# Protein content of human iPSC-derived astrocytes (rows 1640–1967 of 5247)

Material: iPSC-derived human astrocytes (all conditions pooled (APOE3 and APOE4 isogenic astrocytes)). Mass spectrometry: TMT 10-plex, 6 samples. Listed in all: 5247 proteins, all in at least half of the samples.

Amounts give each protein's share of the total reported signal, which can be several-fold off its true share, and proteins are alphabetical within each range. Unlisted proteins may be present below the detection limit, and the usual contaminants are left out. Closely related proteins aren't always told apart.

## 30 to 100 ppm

| gene | accession | name |
| --- | --- | --- |
| ACAD11 | Q709F0 | Acyl-CoA dehydrogenase family member 11 |
| ACAT2 | Q9BWD1 | Acetyl-CoA acetyltransferase, cytosolic |
| ACBD3 | Q9H3P7 | Golgi resident protein GCP60 |
| ACBD5 | Q5T8D3 | Acyl-CoA-binding domain-containing protein 5 |
| ACSF2 | Q96CM8 | Medium-chain acyl-CoA ligase ACSF2, mitochondrial |
| ACSF3 | Q4G176 | Malonate--CoA ligase ACSF3, mitochondrial |
| ACSL1 | P33121 | Long-chain-fatty-acid--CoA ligase 1 |
| ACTR1B | P42025 | Beta-centractin |
| ADK | P55263 | Adenosine kinase |
| ADPGK | Q9BRR6 | ADP-dependent glucokinase |
| AHSA1 | O95433 | Activator of 90 kDa heat shock protein ATPase homolog 1 |
| AKAP9 | Q99996 | A-kinase anchor protein 9 |
| ALG1 | Q9BT22 | Chitobiosyldiphosphodolichol beta-mannosyltransferase |
| ANO10 | Q9NW15 | Anoctamin-10 |
| ANXA7 | P20073 | Annexin A7 |
| ARMCX2 | Q7L311 | Armadillo repeat-containing X-linked protein 2 |
| ATP5MF | P56134 | ATP synthase F(0) complex subunit f, mitochondrial |
| ATP5MJ | P56378 | ATP synthase F(0) complex subunit j, mitochondrial |
| ATP6V1D | Q9Y5K8 | V-type proton ATPase subunit D |
| ATRX | P46100 | Transcriptional regulator ATRX |
| ATXN10 | Q9UBB4 | Ataxin-10 |
| AUH | Q13825 | Methylglutaconyl-CoA hydratase, mitochondrial |
| AUP1 | Q9Y679 | Lipid droplet-regulating VLDL assembly factor AUP1 |
| BAG3 | O95817 | BAG family molecular chaperone regulator 3 |
| BAZ1B | Q9UIG0 | Tyrosine-protein kinase BAZ1B |
| BCHE | P06276 | Cholinesterase |
| BCKDHA | P12694 | 2-oxoisovalerate dehydrogenase subunit alpha, mitochondrial |
| BLVRA | P53004 | Biliverdin reductase A |
| BST2 | Q10589 | Bone marrow stromal antigen 2 |
| BUB3 | O43684 | Mitotic checkpoint protein BUB3 |
| CAPG | P40121 | Macrophage-capping protein |
| CARHSP1 | Q9Y2V2 | Calcium-regulated heat-stable protein 1 |
| CARS1 | P49589 | Cysteine--tRNA ligase, cytoplasmic |
| CAST | P20810 | Calpastatin |
| CBX1 | P83916 | Chromobox protein homolog 1 |
| CCN2 | P29279 | CCN family member 2 |
| CD63 | P08962 | CD63 antigen |
| CDC42EP1 | Q00587 | Cdc42 effector protein 1 |
| CDH1 | P12830 | Cadherin-1 |
| CDH13 | P55290 | Cadherin-13 |
| CEBPZ | Q03701 | CCAAT/enhancer-binding protein zeta |
| CELSR1 | Q9NYQ6 | Cadherin EGF LAG seven-pass G-type receptor 1 |
| CETN2 | P41208 | Centrin-2 |
| CFI | P05156 | Complement factor I |
| CHCHD6 | Q9BRQ6 | MICOS complex subunit MIC25 |
| CHERP | Q8IWX8 | Calcium homeostasis endoplasmic reticulum protein |
| CHMP2A | O43633 | Charged multivesicular body protein 2a |
| CHMP6 | Q96FZ7 | Charged multivesicular body protein 6 |
| CISD2 | Q8N5K1 | CDGSH iron-sulfur domain-containing protein 2 |
| CLPP | Q16740 | ATP-dependent Clp protease proteolytic subunit, mitochondrial |
| CLTB | P09497 | Clathrin light chain B |
| COA3 | Q9Y2R0 | Cytochrome c oxidase assembly factor 3 homolog, mitochondrial |
| COPS4 | Q9BT78 | COP9 signalosome complex subunit 4 |
| COPS6 | Q7L5N1 | COP9 signalosome complex subunit 6 |
| COQ8A | Q8NI60 | Atypical kinase COQ8A, mitochondrial |
| COQ8B | Q96D53 | Atypical kinase COQ8B, mitochondrial |
| CPE | P16870 | Carboxypeptidase E |
| CPSF6 | Q16630 | Cleavage and polyadenylation specificity factor subunit 6 |
| CRELD1 | Q96HD1 | Protein disulfide isomerase CRELD1 |
| CROCC | Q5TZA2 | Rootletin |
| CSTF2 | P33240 | Cleavage stimulation factor subunit 2 |
| CYB5A | P00167 | Cytochrome b5 |
| CYB5B | O43169 | Cytochrome b5 type B |
| CYP20A1 | Q6UW02 | Cytochrome P450 20A1 |
| DBI | P07108 | Acyl-CoA-binding protein |
| DBNL | Q9UJU6 | Drebrin-like protein |
| DDX19A/DDX19B | Q9NUU7 | ATP-dependent RNA helicase DDX19A |
| DDX24 | Q9GZR7 | ATP-dependent RNA helicase DDX24 |
| DDX27 | Q96GQ7 | Probable ATP-dependent RNA helicase DDX27 |
| DHRS4 | Q9BTZ2 | Dehydrogenase/reductase SDR family member 4 |
| DIP2B | Q9P265 | Disco-interacting protein 2 homolog B |
| DMAC2L | Q99766 | ATP synthase subunit s, mitochondrial |
| DMXL1 | Q9Y485 | DmX-like protein 1 |
| DNAJB1 | P25685 | DnaJ homolog subfamily B member 1 |
| DNAJC13 | O75165 | DnaJ homolog subfamily C member 13 |
| DNAJC8 | O75937 | DnaJ homolog subfamily C member 8 |
| DYNLRB1 | Q9NP97 | Dynein light chain roadblock-type 1 |
| EBNA1BP2 | Q99848 | Probable rRNA-processing protein EBP2 |
| EDIL3 | O43854 | EGF-like repeat and discoidin I-like domain-containing protein 3 |
| EIF3M | Q7L2H7 | Eukaryotic translation initiation factor 3 subunit M |
| EIF4B | P23588 | Eukaryotic translation initiation factor 4B |
| EIF6 | P56537 | Eukaryotic translation initiation factor 6 |
| EMC3 | Q9P0I2 | ER membrane protein complex subunit 3 |
| ENOPH1 | Q9UHY7 | Enolase-phosphatase E1 |
| EPB41L5 | Q9HCM4 | Band 4.1-like protein 5 |
| EPHB2 | P29323 | Ephrin type-B receptor 2 |
| ERGIC1 | Q969X5 | Endoplasmic reticulum-Golgi intermediate compartment protein 1 |
| ERGIC3 | Q9Y282 | Endoplasmic reticulum-Golgi intermediate compartment protein 3 |
| EWSR1 | Q01844 | RNA-binding protein EWS |
| EXOC4 | Q96A65 | Exocyst complex component 4 |
| FABP5 | Q01469 | Fatty acid-binding protein 5 |
| FAM162A | Q96A26 | Protein FAM162A |
| FAM98B | Q52LJ0 | Protein FAM98B |
| FAS | P25445 | Tumor necrosis factor receptor superfamily member 6 |
| FEN1 | P39748 | Flap endonuclease 1 |
| FMC1/LUC7L2 | Q96HJ9 | Protein FMC1 homolog |
| FRYL | O94915 | Protein furry homolog-like |
| FTSJ3 | Q8IY81 | pre-rRNA 2'-O-ribose RNA methyltransferase FTSJ3 |
| FUCA2 | Q9BTY2 | Plasma alpha-L-fucosidase |
| GALNT16 | Q8N428 | Polypeptide N-acetylgalactosaminyltransferase 16 |
| GAR1 | Q9NY12 | H/ACA ribonucleoprotein complex subunit 1 |
| GCAT | O75600 | 2-amino-3-ketobutyrate coenzyme A ligase, mitochondrial |
| GCDH | Q92947 | Glutaryl-CoA dehydrogenase, mitochondrial |
| GDAP1 | Q8TB36 | Ganglioside-induced differentiation-associated protein 1 |
| GFM2 | Q969S9 | Ribosome-releasing factor 2, mitochondrial |
| GK/GK3 | P32189 | Glycerol kinase |
| GMFB | P60983 | Glia maturation factor beta |
| GOLM1 | Q8NBJ4 | Golgi membrane protein 1 |
| GOLM2 | Q6P4E1 | Protein GOLM2 |
| GRSF1 | Q12849 | G-rich sequence factor 1 |
| GSTM2 | P28161 | Glutathione S-transferase Mu 2 |
| GSTO1 | P78417 | Glutathione S-transferase omega-1 |
| GTPBP4 | Q9BZE4 | GTP-binding protein 4 |
| HAGH | Q16775 | Hydroxyacylglutathione hydrolase, mitochondrial |
| HARS2 | P49590 | Histidine--tRNA ligase, mitochondrial |
| HDHD5 | Q9BXW7 | Haloacid dehalogenase-like hydrolase domain-containing 5 |
| HPRT1 | P00492 | Hypoxanthine-guanine phosphoribosyltransferase |
| HSBP1 | O75506 | Heat shock factor-binding protein 1 |
| HUWE1 | Q7Z6Z7 | E3 ubiquitin-protein ligase HUWE1 |
| IDH3G | P51553 | Isocitrate dehydrogenase [NAD] subunit gamma, mitochondrial |
| IDUA | P35475 | Alpha-L-iduronidase |
| IGDCC4 | Q8TDY8 | Immunoglobulin superfamily DCC subclass member 4 |
| IPO9 | Q96P70 | Importin-9 |
| ISCU | Q9H1K1 | Iron-sulfur cluster assembly enzyme ISCU |
| ITGA6 | P23229 | Integrin alpha-6 |
| ITM2B | Q9Y287 | Integral membrane protein 2B |
| KDSR | Q06136 | 3-ketodihydrosphingosine reductase |
| KHDRBS3 | O75525 | KH domain-containing, RNA-binding, signal transduction-associated protein 3 |
| KPNA4 | O00629 | Importin subunit alpha-3 |
| LAS1L | Q9Y4W2 | Ribosomal biogenesis protein LAS1L |
| LIG3 | P49916 | DNA ligase 3 |
| LMAN2L | Q9H0V9 | VIP36-like protein |
| LMO7 | Q8WWI1 | LIM domain only protein 7 |
| LNPEP | Q9UIQ6 | Leucyl-cystinyl aminopeptidase |
| LPCAT1 | Q8NF37 | Lysophosphatidylcholine acyltransferase 1 |
| LRRC4B | Q9NT99 | Leucine-rich repeat-containing protein 4B |
| LYRM4 | Q9HD34 | LYR motif-containing protein 4 |
| MACROD1 | Q9BQ69 | ADP-ribose glycohydrolase MACROD1 |
| MAP1LC3B/MAP1LC3B2/MAP1LC3A | Q9GZQ8 | Microtubule-associated protein 1 light chain 3 beta |
| MCM4 | P33991 | DNA replication licensing factor MCM4 |
| MCM5 | P33992 | DNA replication licensing factor MCM5 |
| MCM6 | Q14566 | DNA replication licensing factor MCM6 |
| MCUB | Q9NWR8 | Calcium uniporter regulatory subunit MCUb, mitochondrial |
| MGME1 | Q9BQP7 | Mitochondrial genome maintenance exonuclease 1 |
| MICOS10 | Q5TGZ0 | MICOS complex subunit MIC10 |
| MICU1 | Q9BPX6 | Calcium uptake protein 1, mitochondrial |
| MIX23 | Q4VC31 | Protein MIX23 |
| MKI67 | P46013 | Proliferation marker protein Ki-67 |
| MMAA | Q8IVH4 | Methylmalonic aciduria type A protein, mitochondrial |
| MOSPD2 | Q8NHP6 | Motile sperm domain-containing protein 2 |
| MPI | P34949 | Mannose-6-phosphate isomerase |
| MRPL14 | Q6P1L8 | Large ribosomal subunit protein uL14m |
| MRPL16 | Q9NX20 | Large ribosomal subunit protein uL16m |
| MRPL21 | Q7Z2W9 | Large ribosomal subunit protein bL21m |
| MRPL28 | Q13084 | Large ribosomal subunit protein bL28m |
| MRPL30 | Q8TCC3 | Large ribosomal subunit protein uL30m |
| MRPL38 | Q96DV4 | Large ribosomal subunit protein mL38 |
| MRPL48 | Q96GC5 | Large ribosomal subunit protein mL48 |
| MRPS28 | Q9Y2Q9 | Small ribosomal subunit protein bS1m |
| MRPS30 | Q9NP92 | Large ribosomal subunit protein mL65 |
| MRPS5 | P82675 | Small ribosomal subunit protein uS5m |
| MTOR | P42345 | Serine/threonine-protein kinase mTOR |
| NACA | E9PAV3 | Nascent polypeptide-associated complex subunit alpha, muscle-specific form |
| NAMPT | P43490 | Nicotinamide phosphoribosyltransferase |
| NDUFA6 | P56556 | NADH dehydrogenase [ubiquinone] 1 alpha subcomplex subunit 6 |
| NDUFA7 | O95182 | NADH dehydrogenase [ubiquinone] 1 alpha subcomplex subunit 7 |
| NDUFA8 | P51970 | NADH dehydrogenase [ubiquinone] 1 alpha subcomplex subunit 8 |
| NDUFV1 | P49821 | NADH dehydrogenase [ubiquinone] flavoprotein 1, mitochondrial |
| NDUFV3 | P56181 | NADH dehydrogenase [ubiquinone] flavoprotein 3, mitochondrial |
| NEBL | O76041 | Nebulette |
| NEDD8 | Q15843 | Ubiquitin-like protein NEDD8 |
| NEXN | Q0ZGT2 | Nexilin |
| NHERF2 | Q15599 | Na(+)/H(+) exchange regulatory cofactor NHE-RF2 |
| NIFK | Q9BYG3 | MKI67 FHA domain-interacting nucleolar phosphoprotein |
| NMT1 | P30419 | Glycylpeptide N-tetradecanoyltransferase 1 |
| NOC2L | Q9Y3T9 | Nucleolar complex protein 2 homolog |
| NPTN | Q9Y639 | Neuroplastin |
| NSFL1C | Q9UNZ2 | NSFL1 cofactor p47 |
| NT5DC3 | Q86UY8 | 5'-nucleotidase domain-containing protein 3 |
| NUP107 | P57740 | Nuclear pore complex protein Nup107 |
| NUTF2 | P61970 | Nuclear transport factor 2 |
| OAS3 | Q9Y6K5 | 2'-5'-oligoadenylate synthase 3 |
| OS9 | Q13438 | Protein OS-9 |
| OSBP | P22059 | Oxysterol-binding protein 1 |
| OXSR1 | O95747 | Serine/threonine-protein kinase OSR1 |
| P3H2 | Q8IVL5 | Prolyl 3-hydroxylase 2 |
| PABPN1/BCL2L2 | Q86U42 | Polyadenylate-binding protein 2 |
| PAF1 | Q8N7H5 | RNA polymerase II-associated factor 1 homolog |
| PALM | O75781 | Paralemmin-1 |
| PCNA | P12004 | Proliferating cell nuclear antigen |
| PDAP1 | Q13442 | 28 kDa heat- and acid-stable phosphoprotein |
| PDLIM7 | Q9NR12 | PDZ and LIM domain protein 7 |
| PECR | Q9BY49 | Peroxisomal trans-2-enoyl-CoA reductase |
| PGM1 | P36871 | Phosphoglucomutase-1 |
| PI4K2A | Q9BTU6 | Phosphatidylinositol 4-kinase type 2-alpha |
| PI4KA | P42356 | Phosphatidylinositol 4-kinase alpha |
| PLA2G15 | Q8NCC3 | Lysosomal phospholipase A and acyltransferase |
| PLAA | Q9Y263 | Phospholipase A-2-activating protein |
| PLCD3 | Q8N3E9 | 1-phosphatidylinositol 4,5-bisphosphate phosphodiesterase delta-3 |
| PLGRKT | Q9HBL7 | Plasminogen receptor (KT) |
| POLDIP2 | Q9Y2S7 | Polymerase delta-interacting protein 2 |
| PPIC | P45877 | Peptidyl-prolyl cis-trans isomerase C |
| PPP2R2A | P63151 | Serine/threonine-protein phosphatase 2A 55 kDa regulatory subunit B alpha isoform |
| PREB | Q9HCU5 | Guanine nucleotide-exchange factor SEC12 |
| PRKACA | P17612 | cAMP-dependent protein kinase catalytic subunit alpha |
| PROS1 | P07225 | Vitamin K-dependent protein S |
| PRPF3 | O43395 | U4/U6 small nuclear ribonucleoprotein Prp3 |
| PRPS1 | P60891 | Ribose-phosphate pyrophosphokinase 1 |
| PSMA2 | P25787 | Proteasome subunit alpha type-2 |
| PSMD14 | O00487 | 26S proteasome non-ATPase regulatory subunit 14 |
| PSME2 | Q9UL46 | Proteasome activator complex subunit 2 |
| PSME3 | P61289 | Proteasome activator complex subunit 3 |
| PTGES3 | Q15185 | Prostaglandin E synthase 3 |
| PTPN1 | P18031 | Tyrosine-protein phosphatase non-receptor type 1 |
| PTPRA | P18433 | Receptor-type tyrosine-protein phosphatase alpha |
| PURB | Q96QR8 | Transcriptional regulator protein Pur-beta |
| QPRT | Q15274 | Nicotinate-nucleotide pyrophosphorylase [carboxylating] |
| RAB11FIP1 | Q6WKZ4 | Rab11 family-interacting protein 1 |
| RAB13 | P51153 | Ras-related protein Rab-13 |
| RAB27A | P51159 | Ras-related protein Rab-27A |
| RAB32 | Q13637 | Ras-related protein Rab-32 |
| RAB35 | Q15286 | Ras-related protein Rab-35 |
| RAB3GAP2 | Q9H2M9 | Rab3 GTPase-activating protein non-catalytic subunit |
| RAD21 | O60216 | Double-strand-break repair protein rad21 homolog |
| RAE1 | P78406 | mRNA export factor RAE1 |
| RALGAPA1 | Q6GYQ0 | Ral GTPase-activating protein subunit alpha-1 |
| RAP1A | P62834 | Ras-related protein Rap-1A |
| RAP2A | P10114 | Ras-related protein Rap-2a |
| RARS2 | Q5T160 | Probable arginine--tRNA ligase, mitochondrial |
| RBM12B | Q8IXT5 | RNA-binding protein 12B |
| RBM26 | Q5T8P6 | RNA-binding protein 26 |
| RBMXL1 | Q96E39 | RNA binding motif protein, X-linked-like-1 |
| RER1 | O15258 | Protein RER1 |
| RHOT1 | Q8IXI2 | Mitochondrial Rho GTPase 1 |
| RHOT2 | Q8IXI1 | Mitochondrial Rho GTPase 2 |
| RIDA | P52758 | 2-iminobutanoate/2-iminopropanoate deaminase |
| RNH1 | P13489 | Ribonuclease inhibitor |
| RNMT | O43148 | mRNA cap guanine-N(7) methyltransferase |
| RPL30 | P62888 | Large ribosomal subunit protein eL30 |
| RPS13 | P62277 | Small ribosomal subunit protein uS15 |
| RPS14 | P62263 | Small ribosomal subunit protein uS11 |
| RPS21 | P63220 | Small ribosomal subunit protein eS21 |
| RPS27L | Q71UM5 | Ribosomal protein eS27-like |
| RPS28 | P62857 | Small ribosomal subunit protein eS28 |
| RRAGC | Q9HB90 | Ras-related GTP-binding protein C |
| RRP1 | P56182 | Ribosomal RNA processing protein 1 homolog A |
| RRP1B | Q14684 | Ribosomal RNA processing protein 1 homolog B |
| RTN4IP1 | Q8WWV3 | NAD(P)H oxidoreductase RTN4IP1, mitochondrial |
| RUSF1 | Q96GQ5 | RUS family member 1 |
| S100A16 | Q96FQ6 | Protein S100-A16 |
| S100A6 | P06703 | Protein S100-A6 |
| SAE1 | Q9UBE0 | SUMO-activating enzyme subunit 1 |
| SAFB2 | Q14151 | Scaffold attachment factor B2 |
| SARS2 | Q9NP81 | Serine--tRNA ligase, mitochondrial |
| SART1 | O43290 | U4/U6.U5 tri-snRNP-associated protein 1 |
| SCYL1 | Q96KG9 | N-terminal kinase-like protein |
| SDHB | P21912 | Succinate dehydrogenase [ubiquinone] iron-sulfur subunit, mitochondrial |
| SEC23IP | Q9Y6Y8 | SEC23-interacting protein |
| SEL1L | Q9UBV2 | Protein sel-1 homolog 1 |
| SELENOF | O60613 | Selenoprotein F |
| SGPL1 | O95470 | Sphingosine-1-phosphate lyase 1 |
| SH3PXD2B | A1X283 | SH3 and PX domain-containing protein 2B |
| SIPA1L1 | O43166 | Signal-induced proliferation-associated 1-like protein 1 |
| SLC33A1 | O00400 | Acetyl-coenzyme A transporter 1 |
| SLC35A4 | L0R6Q1 | SLC35A4 upstream open reading frame protein |
| SLC4A7 | Q9Y6M7 | Sodium bicarbonate cotransporter 3 |
| SLTM | Q9NWH9 | SAFB-like transcription modulator |
| SMARCA1 | P28370 | SWI/SNF-related matrix-associated actin-dependent regulator of chromatin subfamily A member 1 |
| SMARCA4 | P51532 | SWI/SNF-related matrix-associated actin-dependent regulator of chromatin subfamily A member 4 |
| SMS | P52788 | Spermine synthase |
| SMU1 | Q2TAY7 | WD40 repeat-containing protein SMU1 |
| SNRNP40 | Q96DI7 | U5 small nuclear ribonucleoprotein 40 kDa protein |
| SOAT1 | P35610 | Sterol O-acyltransferase 1 |
| SPATS2L | Q9NUQ6 | SPATS2-like protein |
| SPG7 | Q9UQ90 | Mitochondrial inner membrane m-AAA protease component paraplegin |
| SPRYD4 | Q8WW59 | SPRY domain-containing protein 4 |
| SPTLC1 | O15269 | Serine palmitoyltransferase 1 |
| SPTLC2 | O15270 | Serine palmitoyltransferase 2 |
| STAT2 | P52630 | Signal transducer and activator of transcription 2 |
| STIM1 | Q13586 | Stromal interaction molecule 1 |
| STX4 | Q12846 | Syntaxin-4 |
| STX5 | Q13190 | Syntaxin-5 |
| STXBP1 | P61764 | Syntaxin-binding protein 1 |
| SUN1 | O94901 | SUN domain-containing protein 1 |
| SYNE1 | Q8NF91 | Nesprin-1 |
| TACC1 | O75410 | Transforming acidic coiled-coil-containing protein 1 |
| TACO1 | Q9BSH4 | Translational activator of cytochrome c oxidase 1 |
| TARS1 | P26639 | Threonine--tRNA ligase 1, cytoplasmic |
| TBC1D9B | Q66K14 | TBC1 domain family member 9B |
| TBCA | O75347 | Tubulin-specific chaperone A |
| TBCB | Q99426 | Tubulin-folding cofactor B |
| TGOLN2 | O43493 | Trans-Golgi network integral membrane protein 2 |
| TIAL1 | Q01085 | Nucleolysin TIAR |
| TIMM10 | P62072 | Mitochondrial import inner membrane translocase subunit Tim10 |
| TMEM192 | Q8IY95 | Transmembrane protein 192 |
| TMOD1 | P28289 | Tropomodulin-1 |
| TMOD2 | Q9NZR1 | Tropomodulin-2 |
| TMSB4X | P62328 | Thymosin beta-4 |
| TOM1L2 | Q6ZVM7 | TOM1-like protein 2 |
| TPD52L2 | O43399 | Tumor protein D54 |
| TPP2 | P29144 | Tripeptidyl-peptidase 2 |
| TRIM2 | Q9C040 | Tripartite motif-containing protein 2 |
| TRIP12 | Q14669 | E3 ubiquitin-protein ligase TRIP12 |
| TRNT1 | Q96Q11 | CCA tRNA nucleotidyltransferase 1, mitochondrial |
| TRRAP | Q9Y4A5 | Transformation/transcription domain-associated protein |
| TSPAN6 | O43657 | Tetraspanin-6 |
| TTN | Q8WZ42 | Titin |
| TWF2 | Q6IBS0 | Twinfilin-2 |
| TXNL1 | O43396 | Thioredoxin-like protein 1 |
| UBE2L6 | O14933 | Ubiquitin/ISG15-conjugating enzyme E2 L6 |
| UBQLN2 | Q9UHD9 | Ubiquilin-2 |
| UBR4 | Q5T4S7 | E3 ubiquitin-protein ligase UBR4 |
| UMPS | P11172 | Uridine 5'-monophosphate synthase |
| UQCRH/UQCRHL | P07919 | Cytochrome b-c1 complex subunit 6, mitochondrial |
| VAC14 | Q08AM6 | Protein VAC14 homolog |
| VCAM1 | P19320 | Vascular cell adhesion protein 1 |
| VPS13A | Q96RL7 | Intermembrane lipid transfer protein VPS13A |
| VPS26A | O75436 | Vacuolar protein sorting-associated protein 26A |
| VPS29 | Q9UBQ0 | Vacuolar protein sorting-associated protein 29 |
| VPS4A | Q9UN37 | Vacuolar protein sorting-associated protein 4A |
| WARS2 | Q9UGM6 | Tryptophan--tRNA ligase, mitochondrial |
| WASHC2A | Q641Q2 | WASH complex subunit 2A |
| WBP11 | Q9Y2W2 | WW domain-binding protein 11 |
| WDR18 | Q9BV38 | WD repeat-containing protein 18 |
| YKT6 | O15498 | Synaptobrevin homolog YKT6 |
| YWHAH | Q04917 | 14-3-3 protein eta |
| ZNF326 | Q5BKZ1 | DBIRD complex subunit ZNF326 |
| ZW10 | O43264 | Centromere/kinetochore protein zw10 homolog |